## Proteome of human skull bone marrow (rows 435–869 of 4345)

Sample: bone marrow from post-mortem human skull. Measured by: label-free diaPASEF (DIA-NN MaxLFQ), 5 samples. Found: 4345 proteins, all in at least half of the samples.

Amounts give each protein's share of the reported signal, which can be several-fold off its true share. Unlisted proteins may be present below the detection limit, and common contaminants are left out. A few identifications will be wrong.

• PCYOX1 [0.035%]
• RTN3 [0.035%]
• CFAP251 [0.035%]
• WDR1 [0.035%]
• S100A10 [0.034%]
• GOT1 [0.034%]
• DECR1 [0.034%]
• TJP1 [0.034%]
• MGP [0.034%]
• HNMT [0.034%]
• YWHAG [0.034%]
• RSU1 [0.034%]
• CNDP2 [0.034%]
• PAFAH1B1 [0.034%]
• ILK [0.034%]
• GRN [0.034%]
• PSMB8 [0.034%]
• TNNI1 [0.034%, detected in 4 of 5]
• ALDH2 [0.034%]
• RAB1A/RAB1B [0.034%]
• COL4A1 [0.033%]
• COX5A [0.033%]
• AK1 [0.033%]
• RPS7 [0.033%]
• GOT2 [0.033%]
• SERPIND1 [0.033%]
• CCT4 [0.033%]
• DYNC1H1 [0.033%]
• XRCC6 [0.033%]
• MB [0.033%]
• RPL26/RPL26L1 [0.033%]
• APOE [0.033%]
• RPS2 [0.033%]
• CLEC12A [0.033%]
• CLEC3B [0.033%]
• PSMA6 [0.032%]
• PCMT1 [0.032%]
• PSMC4 [0.032%]
• FLNB [0.032%]
• YWHAZ [0.032%]
• SLC25A3 [0.032%]
• SAMHD1 [0.032%]
• CFH [0.032%]
• KPNB1 [0.032%]
• LAP3 [0.032%]
• RPS19 [0.032%]
• DARS1 [0.032%]
• AHSP [0.032%]
• SERPINF1 [0.032%]
• MED23 [0.032%]
• SRSF4/SRSF6 [0.031%]
• RPL13 [0.031%]
• RHOC/RHOA [0.031%]
• RPS4X [0.031%]
• RPS20 [0.031%]
• HINT1 [0.031%]
• SMC1A [0.031%]
• PSMB1 [0.031%]
• RPS3A [0.031%]
• FERMT3 [0.031%]
• RAB35 [0.031%]
• DCTN1 [0.031%]
• FASN [0.031%]
• MCM2 [0.031%]
• AHNAK [0.031%]
• IGHG3 [0.031%]
• RPL7A [0.031%]
• CDNF [0.031%]
• TFRC [0.031%]
• COL14A1 [0.031%]
• NUDT21 [0.031%]
• THY1 [0.031%]
• H2BC1 [0.031%, detected in 4 of 5]
• PSMD2 [0.031%]
• CD59 [0.031%]
• DDX39A/DDX39B [0.031%]
• ACADVL [0.03%]
• TSN [0.03%]
• SYNE1 [0.03%]
• ESRRB [0.03%]
• CES1 [0.03%]
• SPINK5 [0.03%, detected in 4 of 5]
• LMAN1 [0.03%]
• NAPRT [0.03%]
• GGT5 [0.03%]
• HADH [0.03%]
• COL12A1 [0.03%]
• RPS17 [0.03%]
• TNS1 [0.03%]
• STEAP3 [0.03%, detected in 4 of 5]
• RAP1B/RAP1A [0.03%]
• PSMA3 [0.03%]
• FLOT1 [0.03%]
• COPA [0.03%]
• BGN [0.029%]
• FUBP3 [0.029%]
• MYH6 [0.029%, detected in 4 of 5]
• FKBP2 [0.029%]
• ITIH4 [0.029%]
• LTA4H [0.029%]
• AKAP17A [0.029%]
• STAMBPL1 [0.029%]
• PDCD6 [0.029%]
• OGDH [0.029%]
• PDCD6IP [0.029%]
• PRKDC [0.029%]
• SFPQ [0.029%]
• RAB2A/RAB2B [0.029%]
• KIF20B [0.029%]
• TGM2 [0.029%]
• RPL3 [0.029%]
• SOD2 [0.029%]
• RRBP1 [0.029%]
• CCS [0.029%]
• IGLV8-61 [0.029%]
• TIMM10 [0.028%]
• AP2A1 [0.028%]
• ARPC2 [0.028%]
• COL4A2 [0.028%]
• PSAP [0.028%]
• MYH7B/MYH3/MYH1/… [0.028%]
• COPB2 [0.028%]
• TNC [0.028%]
• KHSRP [0.028%]
• AK3 [0.028%]
• FBL [0.028%]
• LAMP1 [0.028%]
• KNTC1 [0.028%]
• UQCRQ [0.028%]
• COX4I1 [0.028%]
• GATD3 [0.028%]
• AP2A2 [0.028%]
• ANXA3 [0.028%]
• IGHV6-1 [0.028%]
• HNRNPL [0.028%]
• SNRNP70 [0.028%]
• AKAP9 [0.028%]
• ALDH6A1 [0.027%]
• IMPDH2 [0.027%]
• HLA-DRB1 [0.027%]
• RPL18A [0.027%]
• MKLN1 [0.027%, detected in 4 of 5]
• PYGL [0.027%]
• SPCS2 [0.027%]
• EIF5A [0.027%]
• HADHA [0.027%]
• RPS8 [0.027%]
• GSPT1/GSPT2 [0.027%]
• HAVCR2 [0.027%, detected in 4 of 5]
• MACROH2A2 [0.027%]
• MPST [0.027%]
• COX6B1 [0.027%]
• CLU [0.027%]
• ALDH1L1 [0.027%]
• MYH8 [0.027%]
• NME2P1/NME2 [0.027%]
• EIF4A1 [0.027%]
• PA2G4 [0.027%]
• VPS13A [0.027%]
• ITIH1 [0.027%]
• RPSA [0.027%]
• DDX1 [0.027%]
• MATR3 [0.027%]
• MAOA [0.027%]
• GART [0.026%]
• DST [0.026%]
• MRPL39 [0.026%]
• EPRS1 [0.026%]
• UBR4 [0.026%]
• ESD [0.026%]
• RBP4 [0.026%]
• ACSL6 [0.026%]
• ABLIM1 [0.026%]
• TMA7 [0.026%]
• PDLIM5 [0.026%]
• TOLLIP [0.026%]
• PLIN4 [0.026%]
• RPLP0 [0.026%]
• COASY [0.026%]
• MCM3 [0.026%]
• HNRNPM [0.026%]
• TPM4 [0.026%]
• MGLL [0.026%]
• DCPS [0.026%]
• ANP32B [0.026%]
• ERP44 [0.026%]
• LRPPRC [0.026%]
• HK1 [0.026%]
• HYOU1 [0.026%]
• CCT6A [0.025%]
• RPS3 [0.025%]
• DDOST [0.025%]
• NDUFS2 [0.025%]
• CORO1B [0.025%]
• LMAN2 [0.025%]
• RPL29 [0.025%]
• SPARC [0.025%]
• ENAH [0.025%, detected in 4 of 5]
• ACLY [0.025%]
• CTSB [0.025%]
• RPS16 [0.025%]
• LRP1 [0.025%]
• ARPC4 [0.025%]
• PROC [0.025%]
• EIF3A [0.025%]
• ACTR2 [0.025%]
• PTX3 [0.025%]
• GALK1 [0.025%]
• CYB5R1 [0.025%]
• ZFAND1 [0.025%]
• OLFML3 [0.025%]
• MYH14 [0.025%]
• RPL23A [0.025%]
• ACAT2 [0.025%]
• GSS [0.025%]
• STT3A [0.025%]
• RPL38 [0.025%]
• NDUFA13 [0.025%]
• LMNB1 [0.025%]
• FSCN1 [0.025%]
• C4BPA [0.025%]
• UGGT1 [0.025%]
• RPL17 [0.025%]
• CLEC11A [0.025%]
• UBA1 [0.024%]
• PSMD6 [0.024%]
• ARHGDIA [0.024%]
• RPL23 [0.024%]
• SLC2A1 [0.024%]
• NONO [0.024%]
• PCBD1 [0.024%]
• SEC11A [0.024%]
• RRAS [0.024%]
• OSBPL8 [0.024%, detected in 4 of 5]
• EIF4E [0.024%]
• SND1 [0.024%]
• PARVB [0.024%]
• PYGB [0.024%]
• RAB28 [0.024%]
• SPTBN5 [0.024%]
• EHD1 [0.024%]
• ANXA7 [0.024%]
• PSMD1 [0.024%]
• PDIA4 [0.024%]
• EIF2S3 [0.024%]
• RPL32 [0.024%]
• RPN2 [0.024%]
• SRPX [0.024%]
• FLOT2 [0.024%]
• APOA2 [0.024%]
• CDC42 [0.024%]
• PSMD11 [0.024%]
• PCBP1 [0.024%]
• SHMT2 [0.024%]
• FKBP11 [0.024%]
• APOM [0.024%]
• SNX5 [0.024%]
• THRAP3 [0.023%]
• PPA1 [0.023%]
• PRPF40A [0.023%]
• RPS5 [0.023%]
• PHB2 [0.023%]
• ERH [0.023%]
• PNPO [0.023%]
• MAN2B1 [0.023%]
• ADD1 [0.023%]
• CD44 [0.023%]
• APMAP [0.023%]
• HP1BP3 [0.023%]
• TANC2 [0.023%]
• EIF3D [0.023%]
• DPP7 [0.023%]
• MZB1 [0.023%]
• MRPS34 [0.023%]
• MFGE8 [0.023%]
• GDI2 [0.023%]
• CAVIN1 [0.023%]
• AFM [0.023%]
• MAP2K3 [0.023%]
• OXSR1 [0.023%]
• IGFBP5 [0.023%]
• CRKL [0.023%]
• RPL34 [0.023%]
• TSNAX [0.023%]
• TMED10 [0.023%]
• VPS4B [0.023%]
• PGM1 [0.023%]
• SEPTIN6/SEPTIN11 [0.023%]
• DHRS7 [0.023%]
• CSNK2B [0.023%]
• PSMC1 [0.023%]
• WARS1 [0.023%]
• DDX3X/DDX3Y [0.022%]
• PAFAH1B3 [0.022%]
• DCXR [0.022%]
• PDCD4 [0.022%]
• RPL18 [0.022%]
• NUCB2 [0.022%]
• HNRNPD [0.022%]
• ACSL1 [0.022%]
• RPL5 [0.022%]
• CBR1 [0.022%]
• ME2 [0.022%]
• TJP2 [0.022%]
• SOST [0.022%]
• EIF4B [0.022%]
• GYG1 [0.022%]
• PTRHD1 [0.022%]
• SYNE3 [0.022%]
• CAVIN3 [0.022%]
• ESYT1 [0.022%]
• MYH3/MYH1/MYH7/… [0.022%]
• PYGM [0.022%]
• TMED9 [0.022%]
• CTSS [0.022%]
• ITGB2 [0.022%]
• RPIA [0.022%]
• NOL9 [0.022%]
• F9 [0.022%]
• ALOX5AP [0.022%]
• PROS1 [0.022%]
• TCEAL9 [0.022%]
• SNX1 [0.022%]
• CFB [0.022%]
• YWHAB [0.022%]
• ECH1 [0.022%]
• ILF2 [0.021%]
• PCOLCE [0.021%]
• APRT [0.021%]
• PPP2CB/PPP2CA [0.021%]
• PSMD9 [0.021%]
• AIFM1 [0.021%]
• MAP4K4 [0.021%]
• ACSL3 [0.021%]
• PSME2 [0.021%]
• DLAT [0.021%]
• ACO2 [0.021%]
• PMVK [0.021%]
• F12 [0.021%]
• SPOUT1 [0.021%, detected in 4 of 5]
• MYO1G [0.021%]
• HPCAL1 [0.021%]
• ACOT2/ACOT1 [0.021%]
• AK2 [0.021%]
• SERPINB6 [0.021%]
• SRP14 [0.021%]
• NOP56 [0.021%]
• FMOD [0.021%]
• TUBAL3/TUBA4A/TUBA8 [0.021%]
• IGKV3D-15 [0.021%]
• SH3BGRL3 [0.021%]
• COTL1 [0.021%]
• PSMD5 [0.021%]
• SNRPD1 [0.021%]
• RAB11B [0.021%]
• ASS1 [0.021%, detected in 4 of 5]
• CALM1/CALM2/CALM3 [0.021%]
• ADH5 [0.021%]
• XPNPEP3 [0.021%, detected in 4 of 5]
• SAA4 [0.021%]
• VPS13B [0.021%]
• ZDBF2 [0.021%]
• RPL37A [0.021%]
• MCM5 [0.021%]
• LANCL1 [0.021%]
• ACTN2 [0.021%]
• CP [0.021%]
• OGN [0.021%]
• ITGA2B [0.021%]
• PSMD10 [0.021%]
• SDR39U1 [0.021%]
• RANBP1 [0.021%]
• BST1 [0.021%]
• SEC31A [0.021%]
• PPP2R1A [0.02%]
• AIMP2 [0.02%]
• SNRPD3 [0.02%]
• TNNT3 [0.02%]
• COPS4 [0.02%]
• EHBP1L1 [0.02%, detected in 4 of 5]
• PTPA [0.02%]
• RNH1 [0.02%]
• ITGA1 [0.02%]
• CKAP4 [0.02%]
• IMMT [0.02%]
• CFD [0.02%]
• EIF3E [0.02%]
• PRKCSH [0.02%]
• SEPTIN7 [0.02%]
• SEC24C [0.02%]
• HRG [0.02%]
• STAT3 [0.02%]
• CKB [0.02%]
• RETN [0.02%]
• SLIRP [0.02%]
• ACO1 [0.02%]
• SPTBN2 [0.02%]
• DKC1 [0.02%]
• DYNLL1 [0.02%]
• CTNNA1 [0.02%]
• ENO3 [0.02%]
• UBE2I [0.02%]
• PSMC3 [0.02%]
• RNPEP [0.02%]
• HIBADH [0.02%]
• PRDX4 [0.02%]
• DNM2 [0.02%]
• NANS [0.02%]
• DMD [0.02%]
• PSMA5 [0.02%]
• SSRP1 [0.02%]
• RALY [0.02%]
• PPBP [0.02%]
• PLS3 [0.02%]
• RO60 [0.02%]
• NIF3L1 [0.02%]
• CPVL [0.02%]
• STAT1 [0.02%]
• XPO1 [0.02%]
• PEPD [0.02%]
• ATP1A1 [0.019%]
• MAGOH/MAGOHB [0.019%]
• ANPEP [0.019%]
• ERLIN2 [0.019%]
• ATL3 [0.019%]
• SRSF6 [0.019%]
• GFUS [0.019%]
• SNX3 [0.019%]
• DDX17 [0.019%]
• TPR [0.019%]
• RPS26 [0.019%]
• ITGB1 [0.019%]
• EPB41 [0.019%]
• CD177 [0.019%]
• HNRNPUL2 [0.019%]